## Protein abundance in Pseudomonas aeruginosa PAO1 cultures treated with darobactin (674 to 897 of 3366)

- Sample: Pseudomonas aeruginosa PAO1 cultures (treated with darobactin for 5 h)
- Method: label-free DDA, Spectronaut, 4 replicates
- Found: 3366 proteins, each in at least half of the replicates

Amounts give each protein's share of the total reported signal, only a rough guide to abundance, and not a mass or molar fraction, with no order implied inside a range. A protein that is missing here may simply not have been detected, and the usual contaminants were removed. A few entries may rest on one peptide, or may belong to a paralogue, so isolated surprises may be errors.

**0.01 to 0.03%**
gene	protein name
aguA	Agmatine deiminase
ahpF	Alkyl hydroperoxide reductase subunit F
algB	Alginate biosynthesis transcriptional regulatory protein AlgB
ambE	AMB antimetabolite synthetase AmbE
amn	AMP nucleosidase
argC	N-acetyl-gamma-glutamyl-phosphate reductase
aroB	3-dehydroquinate synthase
aspA	Aspartate ammonia-lyase
astE	Succinylglutamate desuccinylase
braC	Leucine-, isoleucine-, valine-, threonine-, and alanine-binding protein
braF	High-affinity branched-chain amino acid transport ATP-binding protein BraF
braG	High-affinity branched-chain amino acid transport ATP-binding protein BraG
ccoN1	cytochrome-c oxidase
cheB3	Protein-glutamate methylesterase/protein-glutamine glutaminase 3
chpA	histidine kinase
coaC	Coenzyme A biosynthesis bifunctional protein CoaBC
coaD	Phosphopantetheine adenylyltransferase
cobW	Zinc chaperone CobW
codA	Cytosine deaminase
csaA	CsaA protein
cysA	Sulfate/thiosulfate import ATP-binding protein CysA
cysE	serine O-acetyltransferase
cysM	Cysteine synthase B
cysS	Cysteine--tRNA ligase
ddlA	D-alanine--D-alanine ligase A
ddlB	D-alanine--D-alanine ligase B
def	Peptide deformylase
dhcA	3-oxoadipate CoA-transferase
dnaA	Chromosomal replication initiator protein DnaA
dnaX	DNA polymerase III subunit gamma/tau
dsbC	Thiol:disulfide interchange protein
fabI	Enoyl-[acyl-carrier-protein] reductase [NADH] FabI
fabZ	3-hydroxyacyl-[acyl-carrier-protein] dehydratase FabZ
fliD	B-type flagellar hook-associated protein 2
fmt	Methionyl-tRNA formyltransferase
ftsE	Cell division ATP-binding protein FtsE
ftsY	Signal recognition particle receptor FtsY
gcvH2	Glycine cleavage system H protein 2
gcvT	Aminomethyltransferase
ggt	Glutathione hydrolase proenzyme
glk	Glucokinase
glmU	Bifunctional protein GlmU
glyQ	Glycine--tRNA ligase alpha subunit
gmk	Guanylate kinase
gor	Glutathione reductase
gpsA	Glycerol-3-phosphate dehydrogenase [NAD(P)+]
gshB	Glutathione synthetase
hisG	ATP phosphoribosyltransferase
hitA	Ferric iron-binding periplasmic protein HitA
hpaB	4-hydroxyphenylacetate 3-monooxygenase oxygenase component
hpcC	5-carboxy-2-hydroxymuconate semialdehyde dehydrogenase
hslO	33 kDa chaperonin
hutU	Urocanate hydratase
ilvH	Acetolactate synthase small subunit
ilvI	Acetolactate synthase
iscU	Iron-sulfur cluster assembly scaffold protein IscU
kdsB	3-deoxy-manno-octulosonate cytidylyltransferase
kynU	Kynureninase
ladS	histidine kinase
lasR	Transcriptional activator protein LasR
ldcA	Lysine decarboxylase LdcA
leuB	3-isopropylmalate dehydrogenase
lptC	Lipopolysaccharide export system protein LptC
lptD	LPS-assembly protein LptD
lrp	Leucine-responsive regulatory protein
metN2	Methionine import ATP-binding protein MetN 2
mmsA	Methylmalonate-semialdehyde dehydrogenase [acylating]
mrcA	Penicillin-binding protein 1A
mucB	Sigma factor AlgU regulatory protein MucB
np20	Transcriptional regulator np20
nqrC	Na(+)-translocating NADH-quinone reductase subunit C
nuoE	NADH-quinone oxidoreductase subunit E
nuoI	NADH-quinone oxidoreductase subunit I
ohr	Organic hydroperoxide resistance protein
oxyR	OxyR
PA0055	DUF1993 domain-containing protein
PA0078	OmpA-like domain-containing protein
PA0122	Hemolysin
PA0317	FAD-binding PCMH-type domain-containing protein
PA0344	G domain-containing protein
PA0387	dITP/XTP pyrophosphatase
PA0429	Nucleotide-diphospho-sugar transferase
PA0449	HotDog ACOT-type domain-containing protein
PA0469	Protein phosphatase 2C domain-containing protein
PA0563	DUF805 domain-containing protein
PA0653	OsmC family protein
PA0659	DUF805 domain-containing protein
PA0758	HDOD domain-containing protein
PA0793	2-methylaconitate cis-trans isomerase PrpF
PA0794	Probable aconitate hydratase
PA0950	Arsenate reductase
PA1009	Glycine cleavage system transcriptional repressor
PA1041	Probable outer membrane protein
PA1069	Tetratricopeptide repeat protein
PA1293	Strictosidine synthase conserved region domain-containing protein
PA1323	DUF883 domain-containing protein
PA1341	Amino acid ABC transporter membrane protein
PA1520	Probable transcriptional regulator
PA1550	FixH family protein
PA1558	KANL3/Tex30 alpha/beta hydrolase-like domain-containing protein
PA1597	Dienelactone hydrolase domain-containing protein
PA1618	Putative esterase PA1618
PA1767	Inactive transglutaminase fused to 7 transmembrane helices
PA1789	UspA domain-containing protein
PA1969	Peptidase inhibitor I78 family protein
PA2333	Probable sulfatase
PA2407	Probable adhesion protein
PA2453	Lipoprotein YgdI/YgdR-like SH3-like domain-containing protein
PA2537	Probable acyltransferase
PA2765	Dyp-type peroxidase C-terminal domain-containing protein
PA2776	FAD dependent oxidoreductase domain-containing protein
PA2854	L,D-TPase catalytic domain-containing protein
PA2867	Probable chemotaxis transducer
PA2973	Probable peptidase
PA3004	S-methyl-5'-thioinosine phosphorylase
PA3042	Uncharacterized protein
PA3110	SPOR domain-containing protein
PA3225	Probable transcriptional regulator
PA3256	Probable oxidoreductase
PA3313	Solute-binding protein family 3/N-terminal domain-containing protein
PA3328	Probable FAD-dependent monooxygenase
PA3341	Probable transcriptional regulator
PA3460	Probable acetyltransferase
PA3468	Mechanosensitive ion channel MscS domain-containing protein
PA3481	Iron-sulfur cluster carrier protein
PA3614	MBL fold metallo-hydrolase
PA3659	Probable aminotransferase
PA3674	Lipoprotein
PA3688	Pilin assembly protein
PA3760	phosphoenolpyruvate--protein phosphotransferase
PA3801	Ancillary SecYEG translocon subunit
PA3848	C4-dicarboxylate ABC transporter substrate-binding protein
PA3965	Probable transcriptional regulator
PA4022	Probable aldehyde dehydrogenase
PA4061	Probable thioredoxin
PA4112	histidine kinase
PA4121	Fumarylacetoacetase-like C-terminal domain-containing protein
PA4163	Amidase domain-containing protein
PA4222	Probable ATP-binding component of ABC transporter
PA4223	Probable ATP-binding component of ABC transporter
PA4387	Membrane protein FxsA
PA4388	DUF2470 domain-containing protein
PA4426	BON domain-containing protein
PA4430	Cytochrome b
PA4434	Probable oxidoreductase
PA4456	Probable ATP-binding component of ABC transporter
PA4465	Nucleotide-binding protein PA4465
PA4474	Metalloprotease TldD
PA4489	Alpha-2-macroglobulin homolog
PA4496	Probable binding protein component of ABC transporter
PA4506	Probable ATP-binding component of ABC dipeptide transporter
PA4517	Phosphoethanolamine transferase CptA
PA4558	Peptidyl-prolyl cis-trans isomerase
PA4615	Flavodoxin/ferredoxin--NADP reductase
PA4676	Carbonic anhydrase
PA4709	Probable hemin degrading factor
PA4715	Probable aminotransferase
PA4717	Neutral zinc metallopeptidase
PA4735	DUF748 domain-containing protein
PA4786	Probable short-chain dehydrogenase
PA5076	Probable binding protein component of ABC transporter
PA5176	Nudix hydrolase domain-containing protein
PA5291	Probable choline transporter
PA5343	NAD-dependent epimerase/dehydratase domain-containing protein
PA5475	Acetyltransferase PA5475
PA5546	Polyketide synthase methyltransferase domain-containing protein
panC	Pantothenate synthetase
pcnB	Poly(A) polymerase I
pctB	Methyl-accepting chemotaxis protein PctB
pdxH	Pyridoxine/pyridoxamine 5'-phosphate oxidase
pdxJ	Pyridoxine 5'-phosphate synthase
pepP	Aminopeptidase P
pfpI	Protease PfpI
pgl	6-phosphogluconolactonase
phzB2	Phenazine biosynthesis protein PhzB2
phzC1	Phospho-2-dehydro-3-deoxyheptonate aldolase
phzD1/phzD2	Phenazine biosynthesis protein PhzD1
pilG	Protein PilG
pilH	Protein PilH
pilM	Type IV pilus inner membrane component PilM
pilP	Type IV pilus inner membrane component PilP
pmbA	PmbA protein
pntAA	proton-translocating NAD(P)(+) transhydrogenase
polA	DNA polymerase I
potA	Spermidine/putrescine import ATP-binding protein PotA
ppx	Exopolyphosphatase
pqsH	2-heptyl-3-hydroxy-4(1H)-quinolone synthase
pqsL	Probable FAD-dependent monooxygenase
prfB	Peptide chain release factor 2
prlC	oligopeptidase A
psd	Phosphatidylserine decarboxylase proenzyme
pslD	PslD
pta	Phosphate acetyltransferase
ptxS	HTH-type transcriptional regulator PtxS
purK	N5-carboxyaminoimidazole ribonucleotide synthase
purT	Formate-dependent phosphoribosylglycinamide formyltransferase
purU1	Formyltetrahydrofolate deformylase
putP	Sodium/proline symporter
pvdJ	PvdJ
pyrB	Aspartate carbamoyltransferase catalytic subunit
pyrD	Dihydroorotate dehydrogenase (quinone)
pyrE	Orotate phosphoribosyltransferase
relA	GTP pyrophosphokinase
rhlB	ATP-dependent RNA helicase RhlB
rmf	Ribosome modulation factor
rmlB	dTDP-glucose 4,6-dehydratase
rnfD	Ion-translocating oxidoreductase complex subunit D
roxR	RoxR
rpoS	RNA polymerase sigma factor RpoS
rsaL	Regulatory protein RsaL
rsmH	Ribosomal RNA small subunit methyltransferase H
ruvA	Holliday junction branch migration complex subunit RuvA
secY	Protein translocase subunit SecY
slyD	Peptidyl-prolyl cis-trans isomerase
speE1	Polyamine aminopropyltransferase 1
spuF	Spermidine/putrescine import ATP-binding protein PotA
suhB	Nus factor SuhB
tadZ	TadZ
thiD	hydroxymethylpyrimidine kinase
trpA	Tryptophan synthase alpha chain
tssM1	Type VI secretion system component TssM1
wbpM	Nucleotide sugar epimerase/dehydratase WbpM
xcpT	Type II secretion system core protein G
xthA	Exodeoxyribonuclease III